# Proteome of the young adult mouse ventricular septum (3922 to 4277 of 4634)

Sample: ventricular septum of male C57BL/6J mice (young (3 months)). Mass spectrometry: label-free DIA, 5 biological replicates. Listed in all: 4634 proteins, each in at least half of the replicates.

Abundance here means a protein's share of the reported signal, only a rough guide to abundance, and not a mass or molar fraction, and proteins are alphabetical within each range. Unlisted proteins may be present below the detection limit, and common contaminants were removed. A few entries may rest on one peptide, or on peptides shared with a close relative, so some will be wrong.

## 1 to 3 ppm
  Aacs
  Abcg2
  Abhd6
  Adam15
  Adam17
  Adam9
  Adck5
  Adgrl2
  Afg2a
  Aga
  Agap1
  Agap3
  Agtpbp1
  Alg11
  Alg3
  Alpk2
  Angptl2
  Ap4b1
  Apba3
  Apbb1
  Apbb1ip
  App
  Arf2
  Arfrp1
  Arhgap10
  Arhgap21
  Arhgap32
  Arhgap35
  Arhgef17
  Aspscr1
  Atg101
  Atp5mc1
  Atp6ap1
  Atp9a
  Atrx
  Aven
  B3glct
  Bltp2
  C1qa
  C8g
  C9orf72
  Camsap1
  Ccdc25
  Cd55
  Cd59a
  Cdc40
  Cdc42bpa
  Cenpa
  Cep170
  Cfdp1
  Chm
  Clpp
  Cnih4
  Cnksr3
  Cnot3
  Cnot9
  Cnp
  Coa8
  Cobl
  Cog1
  Cog3
  Col3a1
  Comp
  Cops7b
  Cox18
  Cox19
  Cpm
  Crocc
  Crtap
  Ctif
  Ctu2
  Cul7
  Cyb5d2
  Cyb5r4
  Dach2/Dach1
  Dcaf5
  Ddhd2
  Ddi2
  Ddx18
  Ddx39a
  Dennd1b
  Dennd5a
  Dennd5b
  Diablo
  Dnajc1
  Dnajc17
  Dyrk1a
  Efr3b
  Eif2ak2
  Eif2b2
  Eml4
  Eny2
  Eogt
  Ephb3
  Eps15l1
  Eps8
  Eral1
  Erbin
  Evl
  Exoc6b
  Exosc10
  F9
  Fam76a
  Fbxo3
  Fcsk
  Fgd4
  Fhip1b
  Fibp
  Fkbp1a
  Fnbp1l
  Frmd4a
  Frmd8
  Fto
  Fundc1
  Fut11
  Gab1
  Gabarapl2
  Gapdhs
  Ggt5
  Gimap8
  Glipr2
  Gpatch11
  Grk5
  Gtf3c1
  Gtf3c5
  Gtpbp10
  Gtpbp6
  Gusb
  Hcls1
  Hdac10
  Hdac5
  Hip1r
  Hspa14
  Htt
  Ica1
  Ier3ip1
  Ifih1
  Ifit3
  Igf2bp2
  Ikbip
  Inpp4b
  Inpp5d
  Ints1
  Irs1
  Jcad
  Jmy
  Kat7
  Kcmf1
  Khdrbs3
  Klhl21
  Ldlrap1
  Lifr
  Limd1
  Lmtk2
  Lrch1
  Lrrc1
  Luzp1
  Lyplal1
  Maged1
  Magi3
  Man1b1
  Map3k4
  Marcksl1
  Masp1
  Mast4
  Mcrip1
  Mfsd3
  Mgp
  Mib1
  Mknk1
  Mmp2
  Mpc1
  Mrpl30
  Mtmr6
  Mtrf1l
  Mtss1
  Mtus1
  Mtus2
  Myct1
  Myl1
  Myorg
  Nadsyn1
  Nans
  Nap1l1
  Nck2
  Ndc1
  Ndufv3
  Necap2
  Nefl
  Nes
  Nf2
  Nfic
  Nob1
  Nosip
  Nostrin
  Npl
  Nsmce1
  Nsun6
  Nt5c3b
  Nxf1
  Nxn
  Nxt2/Nxt1
  Odr4
  Ogfod3
  Orc4
  P2ry1
  P3h1
  Papss2
  Parp4
  Paxbp1
  Pdcl3
  Pdgfrb
  Pds5a
  Pdzd8
  Peak1
  Pelp1
  Pgap1
  Pick1
  Pik3r4
  Pip5k1a
  Pip5k1c
  Pithd1
  Plekho2
  Pnkd
  Pnpla2
  Polg
  Polr2a
  Polrmt
  Ppfibp2
  Ppp1r21
  Ppp2r3d
  Ppp3r1
  Prmt9
  Prp4k
  Prune1
  Ptdss1
  Ptdss2
  Ptk7
  Pyurf
  Q80X32 (UPF0461 protein C5orf24 homolog)
  Q8R3Y5 (Uncharacterized protein C19orf47 homolog)
  R3hdm2
  Rab27b
  Rab6b
  Ralbp1
  Ralgapa2
  Rasa3
  Rbfa
  Rbm10
  Rbm28
  Rbp7
  Rela
  Retreg1
  Rgl3
  Rida
  Rint1
  Rit1
  Rnf213
  Rnf214
  Rogdi
  Rpap1
  Rpf2
  Rprd1a
  Rragd
  Rrp12
  Rrp9
  Rxra
  Sbf2
  Scamp5
  Scyl1
  Sephs1
  Serpind1
  Sf3a3
  Sgpp1
  Shroom3
  Sidt2
  Sil1
  Sin3a
  Sirpa
  Slc25a36
  Slc35b2
  Slc3a2
  Slc41a3
  Slc6a8
  Smarce1
  Smoc2
  Snrk
  Snupn
  Snx24
  Snx8
  Sorcs2
  Sptlc2
  Stat5b
  Stim2
  Stxbp5
  Sulf2
  Susd2
  Sympk
  Syn1
  Syne2
  Synm
  Taf9b
  Tbc1d10b
  Tbk1
  Tbl3
  Tbx20
  Tcaf2
  Tcf25
  Tex264
  Tfeb
  Tgfbr3
  Thap11
  Thbd
  Thoc5
  Tmbim6
  Tmcc1
  Tmem129
  Tmem192
  Tmem63a
  Tmem94
  Tnik
  Tnrc6b
  Tor1a
  Trio
  Trmt1
  Trub2
  Tsen34
  Tspan2
  Tspan31
  Tspan8
  Tubb4a
  Tubgcp3
  Tvp23b
  Txndc17
  Txndc5
  Ufsp2
  Unc45a
  Uprt
  Urgcp
  Usp8
  Vezt
  Vps18
  Vps28
  Vps37b
  Wapl
  Washc2
  Wdr41
  Wdr82
  Yif1a
  Ythdc2
  Zc3h14
  Zc3h15
  Zc3h4
  Zfyve27
  Znf598
  Znfx1